== TCDM_00874 fumarate hydratase in Trypanosoma cruzi ==

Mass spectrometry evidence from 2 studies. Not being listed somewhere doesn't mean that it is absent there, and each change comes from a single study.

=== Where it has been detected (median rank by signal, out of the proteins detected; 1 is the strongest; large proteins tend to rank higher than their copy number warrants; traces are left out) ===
* cultured cells (Trypanosoma cruzi with Rattus norvegicus) [rank 28 of 3100 (1 study)]
* cultured cells [rank 410 of 3400 (2 studies, 330 to 500)]

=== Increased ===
* metacyclic trypomastigotes vs epimastigotes — Trypanosoma cruzi Sylvio X10 metacyclic trypomastigotes purified from culture vs Trypanosoma cruzi Sylvio X10 epimastigotes from axenic culture — 2.8x (n=4)
* amastigotes vs epimastigotes — Trypanosoma cruzi Sylvio X10 amastigotes purified from infected H9-C2 cardiomyocyte cultures vs Trypanosoma cruzi Sylvio X10 epimastigotes from axenic culture — 5.6x (n=4)